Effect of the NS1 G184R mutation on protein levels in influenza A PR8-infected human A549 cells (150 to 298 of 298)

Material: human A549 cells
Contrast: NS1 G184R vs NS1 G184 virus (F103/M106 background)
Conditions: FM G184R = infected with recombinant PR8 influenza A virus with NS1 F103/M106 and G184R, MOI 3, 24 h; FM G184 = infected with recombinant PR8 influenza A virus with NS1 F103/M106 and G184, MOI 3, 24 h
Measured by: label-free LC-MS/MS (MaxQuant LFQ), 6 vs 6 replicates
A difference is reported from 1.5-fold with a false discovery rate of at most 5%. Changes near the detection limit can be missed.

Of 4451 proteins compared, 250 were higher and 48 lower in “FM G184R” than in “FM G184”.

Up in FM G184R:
gene name	protein id	name	matched species	fold	same direction in
STX6	O43752	Syntaxin-6	Homo sapiens	2.1-fold	4/4
SP100	P23497	Nuclear autoantigen Sp-100	Homo sapiens	2.1-fold	6/6
RBM22	Q9NW64	Pre-mRNA-splicing factor RBM22	Homo sapiens	2-fold	6/6
STAT3	P40763	Signal transducer and activator of transcription 3	Homo sapiens	2-fold	6/6
SDCBP	O00560	Syntenin-1	Homo sapiens	2-fold	6/6
BRD2	P25440	Bromodomain-containing protein 2	Homo sapiens	2-fold	6/6
FASTKD5	Q7L8L6	FAST kinase domain-containing protein 5, mitochondrial	Homo sapiens	2-fold	6/6
CCNB2	O95067	G2/mitotic-specific cyclin-B2	Homo sapiens	2-fold	6/6
CSRP2	Q16527	Cysteine and glycine-rich protein 2	Homo sapiens	2-fold	6/6
YTHDF2	Q9Y5A9	YTH domain-containing family protein 2	Homo sapiens	1.9-fold	6/6
SELENOS	Q9BQE4	Selenoprotein S	Homo sapiens	1.9-fold	6/6
FRG1	Q14331	Protein FRG1	Homo sapiens	1.9-fold	6/6
UBP1	Q9NZI7	Upstream-binding protein 1	Homo sapiens	1.9-fold	2/2
OGFR	Q9NZT2	Opioid growth factor receptor	Homo sapiens	1.9-fold	6/6
CCDC97	Q96F63	Coiled-coil domain-containing protein 97	Homo sapiens	1.9-fold	5/5
GFPT2	O94808	Glutamine--fructose-6-phosphate aminotransferase [isomerizing] 2	Homo sapiens	1.9-fold	5/5
SDC1	P18827	Syndecan-1	Homo sapiens	1.9-fold	6/6
TSC22D1	Q15714	TSC22 domain family protein 1	Homo sapiens	1.9-fold	3/3
DCAF7	P61962	DDB1- and CUL4-associated factor 7	Homo sapiens	1.9-fold	6/6
YAF2	Q8IY57	YY1-associated factor 2	Homo sapiens	1.9-fold	6/6
ANGPTL4	Q9BY76	Angiopoietin-related protein 4	Homo sapiens	1.9-fold	5/6
NCOA7	Q8NI08	Nuclear receptor coactivator 7	Homo sapiens	1.9-fold	6/6
UTP11	Q9Y3A2	Probable U3 small nucleolar RNA-associated protein 11	Homo sapiens	1.9-fold	6/6
STOM	P27105	Stomatin	Homo sapiens	1.9-fold	6/6
DSP	P15924	Desmoplakin	Homo sapiens	1.9-fold	6/6
RRAGC/RRAGD	Q9HB90	Ras-related GTP-binding protein C	Homo sapiens	1.9-fold	6/6
BUD31	P41223	Protein BUD31 homolog	Homo sapiens	1.9-fold	6/6
XAB2	Q9HCS7	Pre-mRNA-splicing factor SYF1	Homo sapiens	1.9-fold	6/6
PNO1	Q9NRX1	RNA-binding protein PNO1	Homo sapiens	1.9-fold	6/6
SAP30BP	Q9UHR5	SAP30-binding protein	Homo sapiens	1.9-fold	6/6
REXO4	Q9GZR2	RNA exonuclease 4	Homo sapiens	1.9-fold	6/6
CDC40	O60508	Pre-mRNA-processing factor 17	Homo sapiens	1.9-fold	6/6
IFIT5	Q13325	Interferon-induced protein with tetratricopeptide repeats 5	Homo sapiens	1.9-fold	6/6
PHLDA2	Q53GA4	Pleckstrin homology-like domain family A member 2	Homo sapiens	1.9-fold	6/6
RPF1	Q9H9Y2	Ribosome production factor 1	Homo sapiens	1.9-fold	6/6
RDH10	Q8IZV5	Retinol dehydrogenase 10	Homo sapiens	1.9-fold	6/6
CRNKL1	Q9BZJ0	Crooked neck-like protein 1	Homo sapiens	1.9-fold	6/6
RBM38/RBM24	Q9H0Z9	RNA-binding protein 38	Homo sapiens	1.9-fold	6/6
RSRC2	Q7L4I2	Arginine/serine-rich coiled-coil protein 2	Homo sapiens	1.8-fold	5/5
CKAP2	Q8WWK9	Cytoskeleton-associated protein 2	Homo sapiens	1.8-fold	6/6
NRP2	O60462	Neuropilin-2	Homo sapiens	1.8-fold	6/6
IDI1	Q13907	Isopentenyl-diphosphate Delta-isomerase 1	Homo sapiens	1.8-fold	6/6
MGAT1	P26572	Alpha-1,3-mannosyl-glycoprotein 2-beta-N-acetylglucosaminyltransferase	Homo sapiens	1.8-fold	6/6
CA2	P00918	Carbonic anhydrase 2	Homo sapiens	1.8-fold	6/6
CCDC9	Q9Y3X0	Coiled-coil domain-containing protein 9	Homo sapiens	1.8-fold	6/6
CASP7	P55210	Caspase-7	Homo sapiens	1.8-fold	6/6
FKBP4	Q02790	Peptidyl-prolyl cis-trans isomerase FKBP4	Homo sapiens	1.8-fold	6/6
KIF2C	Q99661	Kinesin-like protein KIF2C	Homo sapiens	1.8-fold	6/6
PCF11	O94913	Pre-mRNA cleavage complex 2 protein Pcf11	Homo sapiens	1.8-fold	6/6
HSPA13	P48723	Heat shock 70 kDa protein 13	Homo sapiens	1.8-fold	6/6
ABT1	Q9ULW3	Activator of basal transcription 1	Homo sapiens	1.8-fold	6/6
ZNF830	Q96NB3	Zinc finger protein 830	Homo sapiens	1.8-fold	6/6
RBBP6	Q7Z6E9	E3 ubiquitin-protein ligase RBBP6	Homo sapiens	1.8-fold	6/6
CACYBP	Q9HB71	Calcyclin-binding protein	Homo sapiens	1.7-fold	6/6
TBCC	Q15814	Tubulin-specific chaperone C	Homo sapiens	1.7-fold	6/6
HSPA4L	O95757	Heat shock 70 kDa protein 4L	Homo sapiens	1.7-fold	6/6
NXF1	Q9UBU9	Nuclear RNA export factor 1	Homo sapiens	1.7-fold	6/6
SMG9	Q9H0W8	Nonsense-mediated mRNA decay factor SMG9	Homo sapiens	1.7-fold	6/6
PELO	Q9BRX2	Protein pelota homolog	Homo sapiens	1.7-fold	6/6
SMU1	Q2TAY7	WD40 repeat-containing protein SMU1	Homo sapiens	1.7-fold	6/6
NUCB1	Q02818	Nucleobindin-1	Homo sapiens	1.7-fold	6/6
SQLE	Q14534	Squalene monooxygenase	Homo sapiens	1.7-fold	6/6
PML	P29590	Protein PML	Homo sapiens	1.7-fold	6/6
CDK9	P50750	Cyclin-dependent kinase 9	Homo sapiens	1.7-fold	6/6
RFK	Q969G6	Riboflavin kinase	Homo sapiens	1.7-fold	6/6
AHSA1	O95433	Activator of 90 kDa heat shock protein ATPase homolog 1	Homo sapiens	1.7-fold	6/6
NOP53	Q9NZM5	Ribosome biogenesis protein NOP53	Homo sapiens	1.7-fold	6/6
IK	Q13123	Protein Red	Homo sapiens	1.7-fold	6/6
SERF2	P84101	Small EDRK-rich factor 2	Homo sapiens	1.7-fold	6/6
UTP14A	Q9BVJ6	U3 small nucleolar RNA-associated protein 14 homolog A	Homo sapiens	1.7-fold	6/6
BAIAP2	Q9UQB8	BAR/IMD domain-containing adapter protein 2	Homo sapiens	1.7-fold	6/6
TMEM263	Q8WUH6	Transmembrane protein 263	Homo sapiens	1.7-fold	6/6
P4HA2	O15460	Prolyl 4-hydroxylase subunit alpha-2	Homo sapiens	1.7-fold	6/6
SMNDC1	O75940	Survival of motor neuron-related-splicing factor 30	Homo sapiens	1.7-fold	6/6
RANBP6	O60518	Ran-binding protein 6	Homo sapiens	1.7-fold	3/3
PB2	P03428	Polymerase basic protein 2	Influenza A virus	1.7-fold	6/6
LTV1	Q96GA3	Protein LTV1 homolog	Homo sapiens	1.7-fold	6/6
CHORDC1	Q9UHD1	Cysteine and histidine-rich domain-containing protein 1	Homo sapiens	1.7-fold	6/6
CCNB1	P14635	G2/mitotic-specific cyclin-B1	Homo sapiens	1.7-fold	6/6
MCFD2	Q8NI22	Multiple coagulation factor deficiency protein 2	Homo sapiens	1.7-fold	5/5
UBQLN2	Q9UHD9	Ubiquilin-2	Homo sapiens	1.7-fold	5/5
KPNA2	P52292	Importin subunit alpha-1	Homo sapiens	1.6-fold	6/6
NSDHL	Q15738	Sterol-4-alpha-carboxylate 3-dehydrogenase, decarboxylating	Homo sapiens	1.6-fold	6/6
UBE2Q1	Q7Z7E8	Ubiquitin-conjugating enzyme E2 Q1	Homo sapiens	1.6-fold	6/6
YY1	P25490	Transcriptional repressor protein YY1	Homo sapiens	1.6-fold	6/6
MINPP1	Q9UNW1	Multiple inositol polyphosphate phosphatase 1	Homo sapiens	1.6-fold	6/6
DNAJA1	P31689	DnaJ homolog subfamily A member 1	Homo sapiens	1.6-fold	6/6
MLF2	Q15773	Myeloid leukemia factor 2	Homo sapiens	1.6-fold	5/6
RNF113A	O15541	E3 ubiquitin-protein ligase RNF113A	Homo sapiens	1.6-fold	6/6
C19orf53	Q9UNZ5	Leydig cell tumor 10 kDa protein homolog	Homo sapiens	1.6-fold	6/6
PB1	Q2VC92	RNA-directed RNA polymerase catalytic subunit	Influenza A virus	1.6-fold	6/6
DBR1	Q9UK59	Lariat debranching enzyme	Homo sapiens	1.6-fold	6/6
SPOUT1	Q5T280	28S rRNA (uridine-N(3))-methyltransferase	Homo sapiens	1.6-fold	6/6
TPX2	Q9ULW0	Targeting protein for Xklp2	Homo sapiens	1.6-fold	6/6
RIPK2	O43353	Receptor-interacting serine/threonine-protein kinase 2	Homo sapiens	1.6-fold	6/6
ISY1	Q9ULR0	Pre-mRNA-splicing factor ISY1 homolog	Homo sapiens	1.6-fold	6/6
PARP14	Q460N5	Protein mono-ADP-ribosyltransferase PARP14	Homo sapiens	1.6-fold	6/6
FDFT1	P37268	Squalene synthase	Homo sapiens	1.6-fold	6/6
KAT7	O95251	Histone acetyltransferase KAT7	Homo sapiens	1.6-fold	6/6
POLR2D	O15514	DNA-directed RNA polymerase II subunit RPB4	Homo sapiens	1.6-fold	6/6
CYP24A1	Q07973	1,25-dihydroxyvitamin D(3) 24-hydroxylase, mitochondrial	Homo sapiens	1.6-fold	6/6
LAMTOR3	Q9UHA4	Ragulator complex protein LAMTOR3	Homo sapiens	1.6-fold	5/6
C9orf78	Q9NZ63	Splicing factor C9orf78	Homo sapiens	1.6-fold	6/6
CTTNBP2NL	Q9P2B4	CTTNBP2 N-terminal-like protein	Homo sapiens	1.6-fold	6/6
CLU	P10909	Clusterin	Homo sapiens	1.6-fold	6/6
BCAR1	P56945	Breast cancer anti-estrogen resistance protein 1	Homo sapiens	1.6-fold	6/6
GOLGA2	Q08379	Golgin subfamily A member 2	Homo sapiens	1.6-fold	6/6
MYD88	Q99836	Myeloid differentiation primary response protein MyD88	Homo sapiens	1.6-fold	6/6
VCPIP1	Q96JH7	Deubiquitinating protein VCPIP1	Homo sapiens	1.6-fold	6/6
MRM3	Q9HC36	rRNA methyltransferase 3, mitochondrial	Homo sapiens	1.6-fold	6/6
C2orf49	Q9BVC5	Ashwin	Homo sapiens	1.6-fold	6/6
CYP51A1	Q16850	Lanosterol 14-alpha demethylase	Homo sapiens	1.6-fold	6/6
CDC34	P49427	Ubiquitin-conjugating enzyme E2 R1	Homo sapiens	1.6-fold	6/6
PBDC1	Q9BVG4	Protein PBDC1	Homo sapiens	1.6-fold	6/6
ATP6AP1	Q15904	V-type proton ATPase subunit S1	Homo sapiens	1.6-fold	6/6
MEF2D	Q14814	Myocyte-specific enhancer factor 2D	Homo sapiens	1.6-fold	6/6
NDRG1	Q92597	Protein NDRG1	Homo sapiens	1.6-fold	6/6
ZC3H14	Q6PJT7	Zinc finger CCCH domain-containing protein 14	Homo sapiens	1.6-fold	6/6
RNF20	Q5VTR2	E3 ubiquitin-protein ligase BRE1A	Homo sapiens	1.6-fold	6/6
FOSL2	P15408	Fos-related antigen 2	Homo sapiens	1.6-fold	6/6
DNTTIP2	Q5QJE6	Deoxynucleotidyltransferase terminal-interacting protein 2	Homo sapiens	1.6-fold	6/6
GSPT2	Q8IYD1	Eukaryotic peptide chain release factor GTP-binding subunit ERF3B	Homo sapiens	1.6-fold	6/6
CPT2	P23786	Carnitine O-palmitoyltransferase 2, mitochondrial	Homo sapiens	1.6-fold	6/6
ARF6	P62330	ADP-ribosylation factor 6	Homo sapiens	1.6-fold	5/6
RSL1D1	O76021	Ribosomal L1 domain-containing protein 1	Homo sapiens	1.6-fold	6/6
DTX3L	Q8TDB6	E3 ubiquitin-protein ligase DTX3L	Homo sapiens	1.6-fold	6/6
COIL	P38432	Coilin	Homo sapiens	1.5-fold	6/6
TPRKB	Q9Y3C4	EKC/KEOPS complex subunit TPRKB	Homo sapiens	1.5-fold	6/6
PGM2L1	Q6PCE3	Glucose 1,6-bisphosphate synthase	Homo sapiens	1.5-fold	6/6
BTN2A1	Q7KYR7	Butyrophilin subfamily 2 member A1	Homo sapiens	1.5-fold	6/6
CSNK1D	P48730	Casein kinase I isoform delta	Homo sapiens	1.5-fold	6/6
SLC38A2	Q96QD8	Sodium-coupled neutral amino acid symporter 2	Homo sapiens	1.5-fold	6/6
ISCA2	Q86U28	Iron-sulfur cluster assembly 2 homolog, mitochondrial	Homo sapiens	1.5-fold	4/4
ITPRIP	Q8IWB1	Inositol 1,4,5-trisphosphate receptor-interacting protein	Homo sapiens	1.5-fold	6/6
RBM19	Q9Y4C8	Probable RNA-binding protein 19	Homo sapiens	1.5-fold	6/6
UAP1	Q16222	UDP-N-acetylhexosamine pyrophosphorylase	Homo sapiens	1.5-fold	6/6
ARPC5L	Q9BPX5	Actin-related protein 2/3 complex subunit 5-like protein	Homo sapiens	1.5-fold	6/6
JMJD6	Q6NYC1	Bifunctional arginine demethylase and lysyl-hydroxylase JMJD6	Homo sapiens	1.5-fold	6/6
NOL6	Q9H6R4	Nucleolar protein 6	Homo sapiens	1.5-fold	6/6
PSMB8	P28062	Proteasome subunit beta type-8	Homo sapiens	1.5-fold	6/6
NP	P03466	Nucleoprotein	Influenza A virus	1.5-fold	6/6
CCNK	O75909	Cyclin-K	Homo sapiens	1.5-fold	6/6
NOL7	Q9UMY1	U3 small nucleolar RNA-associated protein NOL7	Homo sapiens	1.5-fold	6/6
PPP1R8	Q12972	Nuclear inhibitor of protein phosphatase 1	Homo sapiens	1.5-fold	6/6
PDE12	Q6L8Q7	2',5'-phosphodiesterase 12	Homo sapiens	1.5-fold	6/6
PARD6B	Q9BYG5	Partitioning defective 6 homolog beta	Homo sapiens	1.5-fold	6/6
SLC30A1	Q9Y6M5	Proton-coupled zinc antiporter SLC30A1	Homo sapiens	1.5-fold	6/6
CHMP4B	Q9H444	Charged multivesicular body protein 4b	Homo sapiens	1.5-fold	6/6
TRIM56	Q9BRZ2	E3 ubiquitin-protein ligase TRIM56	Homo sapiens	1.5-fold	6/6